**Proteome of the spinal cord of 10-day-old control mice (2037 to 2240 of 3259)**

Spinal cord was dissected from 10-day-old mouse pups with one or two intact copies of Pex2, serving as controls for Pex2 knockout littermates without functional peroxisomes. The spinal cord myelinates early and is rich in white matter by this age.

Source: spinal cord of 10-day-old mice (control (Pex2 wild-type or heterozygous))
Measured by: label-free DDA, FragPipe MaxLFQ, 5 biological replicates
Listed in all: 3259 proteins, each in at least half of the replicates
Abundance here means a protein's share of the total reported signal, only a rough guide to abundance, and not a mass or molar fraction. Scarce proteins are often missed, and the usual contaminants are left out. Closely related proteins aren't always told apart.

| rank | gene | accession | protein name | abundance (ppm) | found in |
| --- | --- | --- | --- | --- | --- |
| 2037 | Sorcs2 | Q9EPR5 | VPS10 domain-containing receptor SorCS2 | 45 | 5/5 |
| 2038 | Serpinf2 | Q61247 | Alpha-2-antiplasmin | 45 | 5/5 |
| 2039 | Dip2a | Q8BWT5 | Disco-interacting protein 2 homolog A | 45 | 5/5 |
| 2040 | Acadsb | Q9DBL1 | Short/branched chain specific acyl-CoA dehydrogenase, mitochondrial | 45 | 5/5 |
| 2041 | Fry | E9Q8I9 | Protein furry homolog | 45 | 5/5 |
| 2042 | Fmnl2 | A2APV2 | Formin-like protein 2 | 45 | 5/5 |
| 2043 | Aldh4a1 | Q8CHT0 | Delta-1-pyrroline-5-carboxylate dehydrogenase, mitochondrial | 45 | 5/5 |
| 2044 | Rbfox3 | Q8BIF2 | RNA binding protein fox-1 homolog 3 | 45 | 5/5 |
| 2045 | Thrap3 | Q569Z6 | Thyroid hormone receptor-associated protein 3 | 45 | 5/5 |
| 2046 | Tango2 | P54797 | Transport and Golgi organization 2 homolog | 45 | 5/5 |
| 2047 | Sf3b1 | Q99NB9 | Splicing factor 3B subunit 1 | 45 | 5/5 |
| 2048 | Mrpl28 | Q9D1B9 | Large ribosomal subunit protein bL28m | 45 | 5/5 |
| 2049 | Ubxn1 | Q922Y1 | UBX domain-containing protein 1 | 45 | 5/5 |
| 2050 | Hexb | P20060 | Beta-hexosaminidase subunit beta | 44 | 5/5 |
| 2051 | Sez6l2 | Q4V9Z5 | Seizure 6-like protein 2 | 44 | 5/5 |
| 2052 | Fam120c | Q8C3F2 | Constitutive coactivator of PPAR-gamma-like protein 2 | 44 | 5/5 |
| 2053 | S100a16 | Q9D708 | Protein S100-A16 | 44 | 5/5 |
| 2054 | Sarnp | Q9D1J3 | SAP domain-containing ribonucleoprotein | 44 | 5/5 |
| 2055 | Mras | O08989 | Ras-related protein M-Ras | 44 | 5/5 |
| 2056 | Plcg1 | Q62077 | 1-phosphatidylinositol 4,5-bisphosphate phosphodiesterase gamma-1 | 44 | 5/5 |
| 2057 | Kif3b | Q61771 | Kinesin-like protein KIF3B | 44 | 5/5 |
| 2058 | Tns3 | Q5SSZ5 | Tensin-3 | 44 | 5/5 |
| 2059 | Slc4a10 | Q5DTL9 | Sodium-driven chloride bicarbonate exchanger | 44 | 5/5 |
| 2060 | Eif5b | Q05D44 | Eukaryotic translation initiation factor 5B | 44 | 5/5 |
| 2061 | Mogs | Q80UM7 | Mannosyl-oligosaccharide glucosidase | 44 | 5/5 |
| 2062 | Rbfox1 | Q9JJ43 | RNA binding protein fox-1 homolog 1 | 44 | 5/5 |
| 2063 | Ppm1g | Q61074 | Protein phosphatase 1G | 44 | 5/5 |
| 2064 | Ctnnd1 | P30999 | Catenin delta-1 | 44 | 5/5 |
| 2065 | P01864 | P01864 | Ig gamma-2A chain C region secreted form | 43 | 5/5 |
| 2066 | Agps | Q8C0I1 | Alkyldihydroxyacetonephosphate synthase, peroxisomal | 43 | 5/5 |
| 2067 | Grm3 | Q9QYS2 | Metabotropic glutamate receptor 3 | 43 | 5/5 |
| 2068 | Plcxd3 | Q8BLJ3 | PI-PLC X domain-containing protein 3 | 43 | 5/5 |
| 2069 | Ubqln2 | Q9QZM0 | Ubiquilin-2 | 43 | 5/5 |
| 2070 | Pi4ka | E9Q3L2 | Phosphatidylinositol 4-kinase alpha | 43 | 5/5 |
| 2071 | Nebl | Q9DC07 | LIM zinc-binding domain-containing Nebulette | 43 | 5/5 |
| 2072 | Eipr1 | Q8K0G5 | EARP and GARP complex-interacting protein 1 | 43 | 4/5 |
| 2073 | Luc7l2 | Q7TNC4 | Putative RNA-binding protein Luc7-like 2 | 43 | 5/5 |
| 2074 | Q8C3W1 | Q8C3W1 | Uncharacterized protein C1orf198 homolog | 43 | 5/5 |
| 2075 | Ppm1e | Q80TL0 | Protein phosphatase 1E | 43 | 5/5 |
| 2076 | Coro2b | Q8BH44 | Coronin-2B | 43 | 5/5 |
| 2077 | Nectin1 | Q9JKF6 | Nectin-1 | 43 | 5/5 |
| 2078 | Nudt16l1 | Q8VHN8 | Tudor-interacting repair regulator protein | 43 | 5/5 |
| 2079 | Hdhd3 | Q9CYW4 | Haloacid dehalogenase-like hydrolase domain-containing protein 3 | 43 | 5/5 |
| 2080 | Aplp2 | Q06335 | Amyloid beta precursor like protein 2 | 43 | 5/5 |
| 2081 | Tmem87a | Q8BXN9 | Transmembrane protein 87A | 43 | 5/5 |
| 2082 | Csnk2a2 | O54833 | Casein kinase II subunit alpha' | 43 | 5/5 |
| 2083 | Sf3a3 | Q9D554 | Splicing factor 3A subunit 3 | 43 | 5/5 |
| 2084 | Gatd1 | Q8BFQ8 | Glutamine amidotransferase-like class 1 domain-containing protein 1 | 43 | 5/5 |
| 2085 | Ptgr2 | Q8VDQ1 | Prostaglandin reductase 2 | 43 | 5/5 |
| 2086 | Aldh1a1 | P24549 | Aldehyde dehydrogenase 1A1 | 43 | 5/5 |
| 2087 | Ccar2 | Q8VDP4 | Cell cycle and apoptosis regulator protein 2 | 43 | 5/5 |
| 2088 | Cops4 | O88544 | COP9 signalosome complex subunit 4 | 43 | 5/5 |
| 2089 | Gaa | P70699 | Lysosomal alpha-glucosidase | 43 | 5/5 |
| 2090 | Ryr2 | E9Q401 | Ryanodine receptor 2 | 42 | 5/5 |
| 2091 | Copg2 | Q9QXK3 | Coatomer subunit gamma-2 | 42 | 5/5 |
| 2092 | Ccdc47 | Q9D024 | PAT complex subunit CCDC47 | 42 | 5/5 |
| 2093 | Ppil1 | Q9D0W5 | Peptidyl-prolyl cis-trans isomerase-like 1 | 42 | 5/5 |
| 2094 | Col4a2 | P08122 | Collagen alpha-2(IV) chain | 42 | 4/5 |
| 2095 | Slc7a14 | Q8BXR1 | Solute carrier family 7 member 14 | 42 | 5/5 |
| 2096 | Dnajc8 | Q6NZB0 | DnaJ homolog subfamily C member 8 | 42 | 5/5 |
| 2097 | Bclaf1 | Q8K019 | Bcl-2-associated transcription factor 1 | 42 | 5/5 |
| 2098 | Arpc1b | Q9WV32 | Actin-related protein 2/3 complex subunit 1B | 42 | 5/5 |
| 2099 | Tpd52 | Q62393 | Tumor protein D52 | 42 | 5/5 |
| 2100 | Mical3 | Q8CJ19 | [F-actin]-monooxygenase MICAL3 | 42 | 5/5 |
| 2101 | Ppp1r1a | Q9ERT9 | Protein phosphatase 1 regulatory subunit 1A | 42 | 4/5 |
| 2102 | Asah1 | Q9WV54 | Acid ceramidase | 42 | 4/5 |
| 2103 | Cpt2 | P52825 | Carnitine O-palmitoyltransferase 2, mitochondrial | 42 | 5/5 |
| 2104 | Mtx1 | P47802 | Metaxin-1 | 42 | 5/5 |
| 2105 | Bles03 | Q8VD62 | UPF0696 protein C11orf68 homolog | 42 | 5/5 |
| 2106 | Bphl | Q8R164 | Serine hydrolase BPHL | 42 | 5/5 |
| 2107 | Urod | P70697 | Uroporphyrinogen decarboxylase | 42 | 5/5 |
| 2108 | Slc25a46 | Q9CQS4 | Mitochondrial outer membrane protein SLC25A46 | 42 | 5/5 |
| 2109 | Larp1 | Q6ZQ58 | La-related protein 1 | 42 | 5/5 |
| 2110 | Clybl | Q8R4N0 | Citramalyl-CoA lyase, mitochondrial | 42 | 5/5 |
| 2111 | Cspg4 | Q8VHY0 | Chondroitin sulfate proteoglycan 4 | 42 | 5/5 |
| 2112 | Aida | Q8C4Q6 | Axin interactor, dorsalization-associated protein | 42 | 5/5 |
| 2113 | Rab23 | P35288 | Ras-related protein Rab-23 | 42 | 5/5 |
| 2114 | Ndufs6 | P52503 | NADH dehydrogenase [ubiquinone] iron-sulfur protein 6, mitochondrial | 42 | 5/5 |
| 2115 | Csnk1a1 | Q8BK63 | Casein kinase I isoform alpha | 42 | 5/5 |
| 2116 | Hdac11 | Q91WA3 | Histone deacetylase 11 | 41 | 5/5 |
| 2117 | Sec11a | Q9R0P6 | Signal peptidase complex catalytic subunit SEC11A | 41 | 5/5 |
| 2118 | Nup93 | Q8BJ71 | Nuclear pore complex protein Nup93 | 41 | 5/5 |
| 2119 | Kpna1 | Q60960 | Importin subunit alpha-5 | 41 | 4/5 |
| 2120 | Mfn2 | Q80U63 | Mitofusin-2 | 41 | 5/5 |
| 2121 | Fam169a | Q5XG69 | Soluble lamin-associated protein of 75 kDa | 41 | 5/5 |
| 2122 | Ehd4 | Q9EQP2 | EH domain-containing protein 4 | 41 | 5/5 |
| 2123 | Vps45 | P97390 | Vacuolar protein sorting-associated protein 45 | 41 | 5/5 |
| 2124 | Oxsr1 | Q6P9R2 | Serine/threonine-protein kinase OSR1 | 41 | 5/5 |
| 2125 | Cmtm5 | Q9D6G9 | CKLF-like MARVEL transmembrane domain-containing protein 5 | 41 | 3/5 |
| 2126 | Gabbr2 | Q80T41 | Gamma-aminobutyric acid type B receptor subunit 2 | 41 | 5/5 |
| 2127 | Limch1 | Q3UH68 | LIM and calponin homology domains-containing protein 1 | 41 | 5/5 |
| 2128 | Capn1 | O35350 | Calpain-1 catalytic subunit | 41 | 5/5 |
| 2129 | Tmem43 | Q9DBS1 | Transmembrane protein 43 | 41 | 5/5 |
| 2130 | Dbt | P53395 | Lipoamide acyltransferase component of branched-chain alpha-keto acid dehydrogenase complex, mitochondrial | 41 | 5/5 |
| 2131 | Ppp6c | Q9CQR6 | Serine/threonine-protein phosphatase 6 catalytic subunit | 41 | 5/5 |
| 2132 | Psme3 | P61290 | Proteasome activator complex subunit 3 | 41 | 5/5 |
| 2133 | Jam3 | Q9D8B7 | Junctional adhesion molecule C | 41 | 5/5 |
| 2134 | Map1s | Q8C052 | Microtubule-associated protein 1S | 41 | 5/5 |
| 2135 | Cad | B2RQC6 | Multifunctional protein CAD | 41 | 5/5 |
| 2136 | Arfgef1 | G3X9K3 | Brefeldin A-inhibited guanine nucleotide-exchange protein 1 | 41 | 5/5 |
| 2137 | Apba1 | B2RUJ5 | Amyloid-beta A4 precursor protein-binding family A member 1 | 41 | 5/5 |
| 2138 | Atl3 | Q91YH5 | Atlastin-3 | 41 | 5/5 |
| 2139 | Sirpa | P97797 | Tyrosine-protein phosphatase non-receptor type substrate 1 | 41 | 5/5 |
| 2140 | Chd4 | Q6PDQ2 | Chromodomain-helicase-DNA-binding protein 4 | 41 | 5/5 |
| 2141 | Grm5 | Q3UVX5 | Metabotropic glutamate receptor 5 | 41 | 5/5 |
| 2142 | Ddah2 | Q99LD8 | Putative hydrolase DDAH2 | 41 | 5/5 |
| 2143 | Vcam1 | P29533 | Vascular cell adhesion protein 1 | 41 | 5/5 |
| 2144 | Nop58 | Q6DFW4 | Nucleolar protein 58 | 41 | 5/5 |
| 2145 | Cisd2 | Q9CQB5 | CDGSH iron-sulfur domain-containing protein 2 | 41 | 5/5 |
| 2146 | Grsf1 | Q8C5Q4 | G-rich sequence factor 1 | 41 | 4/5 |
| 2147 | Cacna1b | O55017 | Voltage-dependent N-type calcium channel subunit alpha-1B | 41 | 5/5 |
| 2148 | Ralgapb | Q8BQZ4 | Ral GTPase-activating protein subunit beta | 41 | 5/5 |
| 2149 | Gapvd1 | Q6PAR5 | GTPase-activating protein and VPS9 domain-containing protein 1 | 41 | 5/5 |
| 2150 | Vcpip1 | Q8CDG3 | Deubiquitinating protein VCPIP1 | 41 | 5/5 |
| 2151 | Pmpcb | Q9CXT8 | Mitochondrial-processing peptidase subunit beta | 41 | 5/5 |
| 2152 | Mrps23 | Q8VE22 | Small ribosomal subunit protein mS23 | 41 | 5/5 |
| 2153 | Ndufb1 | P0DN34 | NADH dehydrogenase [ubiquinone] 1 beta subcomplex subunit 1 | 41 | 5/5 |
| 2154 | Acad8 | Q9D7B6 | Isobutyryl-CoA dehydrogenase, mitochondrial | 41 | 5/5 |
| 2155 | Syt3 | O35681 | Synaptotagmin-3 | 41 | 5/5 |
| 2156 | Mrpl41 | Q9CQN7 | Large ribosomal subunit protein mL41 | 41 | 5/5 |
| 2157 | Pik3c3 | Q6PF93 | Phosphatidylinositol 3-kinase catalytic subunit type 3 | 41 | 4/5 |
| 2158 | Glra1 | Q64018 | Glycine receptor subunit alpha-1 | 40 | 5/5 |
| 2159 | Dlg3 | P70175 | Disks large homolog 3 | 40 | 5/5 |
| 2160 | Nudcd3 | Q8R1N4 | NudC domain-containing protein 3 | 40 | 5/5 |
| 2161 | Snta1 | Q61234 | Alpha-1-syntrophin | 40 | 5/5 |
| 2162 | Lpgat1 | Q91YX5 | Acyl-CoA:lysophosphatidylglycerol acyltransferase 1 | 40 | 5/5 |
| 2163 | Nid1 | P10493 | Nidogen-1 | 40 | 5/5 |
| 2164 | Rabep1 | O35551 | Rab GTPase-binding effector protein 1 | 40 | 5/5 |
| 2165 | Usp15 | Q8R5H1 | Ubiquitin carboxyl-terminal hydrolase 15 | 40 | 5/5 |
| 2166 | Eif2a | Q8BJW6 | Eukaryotic translation initiation factor 2A | 40 | 5/5 |
| 2167 | Hsd17b8 | P50171 | (3R)-3-hydroxyacyl-CoA dehydrogenase | 40 | 5/5 |
| 2168 | Akt1 | P31750 | RAC-alpha serine/threonine-protein kinase | 40 | 5/5 |
| 2169 | Ache | P21836 | Acetylcholinesterase | 40 | 5/5 |
| 2170 | Ptp4a2 | O70274 | Protein tyrosine phosphatase type IVA 2 | 40 | 5/5 |
| 2171 | Rdh14 | Q9ERI6 | Retinol dehydrogenase 14 | 40 | 5/5 |
| 2172 | Eea1 | Q8BL66 | Early endosome antigen 1 | 40 | 5/5 |
| 2173 | Cenpv | Q9CXS4 | Centromere protein V | 40 | 5/5 |
| 2174 | H2ax | P27661 | Histone H2AX | 40 | 4/5 |
| 2175 | Dnajc7 | Q9QYI3 | DnaJ homolog subfamily C member 7 | 40 | 5/5 |
| 2176 | Abhd6 | Q8R2Y0 | Monoacylglycerol lipase ABHD6 | 40 | 5/5 |
| 2177 | Acot11 | Q8VHQ9 | Acyl-coenzyme A thioesterase 11 | 40 | 5/5 |
| 2178 | Tial1 | P70318 | Nucleolysin TIAR | 40 | 5/5 |
| 2179 | Kpna4 | O35343 | Importin subunit alpha-3 | 40 | 4/5 |
| 2180 | Ilk | O55222 | Scaffold protein ILK | 40 | 5/5 |
| 2181 | Emd | O08579 | Emerin | 40 | 5/5 |
| 2182 | Wasl | Q91YD9 | Actin nucleation-promoting factor WASL | 40 | 5/5 |
| 2183 | Apoh | Q01339 | Beta-2-glycoprotein 1 | 40 | 5/5 |
| 2184 | Msi2 | Q920Q6 | RNA-binding protein Musashi homolog 2 | 39 | 5/5 |
| 2185 | Ctsa | P16675 | Lysosomal protective protein | 39 | 5/5 |
| 2186 | Abhd3 | Q91ZH7 | Phospholipase ABHD3 | 39 | 4/5 |
| 2187 | Maged1 | Q9QYH6 | Melanoma-associated antigen D1 | 39 | 5/5 |
| 2188 | Ggct | Q9D7X8 | Gamma-glutamylcyclotransferase | 39 | 5/5 |
| 2189 | Apob | E9Q414 | Apolipoprotein B-100 | 39 | 3/5 |
| 2190 | Cul5 | Q9D5V5 | Cullin-5 | 39 | 5/5 |
| 2191 | Adss1 | P28650 | Adenylosuccinate synthetase isozyme 1 | 39 | 5/5 |
| 2192 | Gss | P51855 | Glutathione synthetase | 39 | 5/5 |
| 2193 | Thsd7a | Q69ZU6 | Thrombospondin type-1 domain-containing protein 7A | 39 | 5/5 |
| 2194 | Akt3 | Q9WUA6 | RAC-gamma serine/threonine-protein kinase | 39 | 5/5 |
| 2195 | Agap1 | Q8BXK8 | Arf-GAP with GTPase, ANK repeat and PH domain-containing protein 1 | 39 | 5/5 |
| 2196 | Rab39b | Q8BHC1 | Ras-related protein Rab-39B | 39 | 5/5 |
| 2197 | Mtmr2 | Q9Z2D1 | Phosphatidylinositol-3,5-bisphosphate 3-phosphatase MTMR2 | 39 | 4/5 |
| 2198 | Cul4b | A2A432 | Cullin-4B | 39 | 5/5 |
| 2199 | Apool | Q78IK4 | MICOS complex subunit Mic27 | 39 | 5/5 |
| 2200 | Htra2 | Q9JIY5 | Serine protease HTRA2, mitochondrial | 39 | 5/5 |
| 2201 | Tmem263 | Q9DAM7 | Transmembrane protein 263 | 39 | 4/5 |
| 2202 | Rab9a | Q9R0M6 | Ras-related protein Rab-9A | 39 | 5/5 |
| 2203 | Bax | Q07813 | Apoptosis regulator BAX | 39 | 5/5 |
| 2204 | Rogdi | Q3TDK6 | Protein rogdi homolog | 39 | 5/5 |
| 2205 | Syt11 | Q9R0N3 | Synaptotagmin-11 | 39 | 5/5 |
| 2206 | Naa25 | Q8BWZ3 | N-alpha-acetyltransferase 25, NatB auxiliary subunit | 39 | 5/5 |
| 2207 | Vps50 | Q8CI71 | Syndetin | 39 | 5/5 |
| 2208 | Snx30 | Q8CE50 | Sorting nexin-30 | 39 | 5/5 |
| 2209 | Hdac6 | Q9Z2V5 | Protein deacetylase HDAC6 | 39 | 5/5 |
| 2210 | Zdbf2 | Q5SS00 | DBF4-type zinc finger-containing protein 2 homolog | 39 | 5/5 |
| 2211 | Cdc42bpb | Q7TT50 | Serine/threonine-protein kinase MRCK beta | 39 | 5/5 |
| 2212 | Acp6 | Q8BP40 | Lysophosphatidic acid phosphatase type 6 | 39 | 4/5 |
| 2213 | Tmem106b | Q80X71 | Transmembrane protein 106B | 39 | 5/5 |
| 2214 | Pgm2 | Q7TSV4 | Phosphopentomutase | 39 | 5/5 |
| 2215 | Eps15 | P42567 | Epidermal growth factor receptor substrate 15 | 39 | 5/5 |
| 2216 | Armc1 | Q9D7A8 | Armadillo repeat-containing protein 1 | 39 | 4/5 |
| 2217 | Igsf21 | Q7TNR6 | Immunoglobulin superfamily member 21 | 38 | 5/5 |
| 2218 | Rap1gap2 | Q5SVL6 | Rap1 GTPase-activating protein 2 | 38 | 5/5 |
| 2219 | Pacs2 | Q3V3Q7 | Phosphofurin acidic cluster sorting protein 2 | 38 | 5/5 |
| 2220 | Nfs1 | Q9Z1J3 | Cysteine desulfurase | 38 | 5/5 |
| 2221 | Preb | Q9WUQ2 | Guanine nucleotide-exchange factor SEC12 | 38 | 5/5 |
| 2222 | Ttl | P38585 | Tubulin--tyrosine ligase | 38 | 5/5 |
| 2223 | Os9 | Q8K2C7 | Protein OS-9 | 38 | 5/5 |
| 2224 | Cyth2 | P63034 | Cytohesin-2 | 38 | 5/5 |
| 2225 | Exoc8 | Q6PGF7 | Exocyst complex component 8 | 38 | 5/5 |
| 2226 | Strn3 | Q9ERG2 | Striatin-3 | 38 | 5/5 |
| 2227 | Arhgap23 | Q69ZH9 | Rho GTPase-activating protein 23 | 38 | 5/5 |
| 2228 | Asap2 | Q7SIG6 | Arf-GAP with SH3 domain, ANK repeat and PH domain-containing protein 2 | 38 | 5/5 |
| 2229 | Fdft1 | P53798 | Squalene synthase | 38 | 5/5 |
| 2230 | Gcn1 | E9PVA8 | Stalled ribosome sensor GCN1 | 38 | 5/5 |
| 2231 | Srp54 | P14576 | Signal recognition particle subunit SRP54 | 38 | 5/5 |
| 2232 | Faf1 | P54731 | FAS-associated factor 1 | 38 | 5/5 |
| 2233 | Timm29 | Q8BGX2 | Mitochondrial import inner membrane translocase subunit Tim29 | 38 | 5/5 |
| 2234 | Letmd1 | Q924L1 | LETM1 domain-containing protein 1 | 38 | 5/5 |
| 2235 | Septin4 | P28661 | Septin-4 | 38 | 3/5 |
| 2236 | Capns1 | O88456 | Calpain small subunit 1 | 38 | 5/5 |
| 2237 | Ntrk2 | P15209 | BDNF/NT-3 growth factors receptor | 38 | 5/5 |
| 2238 | Ogfr | Q99PG2 | Opioid growth factor receptor | 38 | 5/5 |
| 2239 | Stmn2 | P55821 | Stathmin-2 | 38 | 3/5 |
| 2240 | Eps8 | Q08509 | Epidermal growth factor receptor kinase substrate 8 | 38 | 5/5 |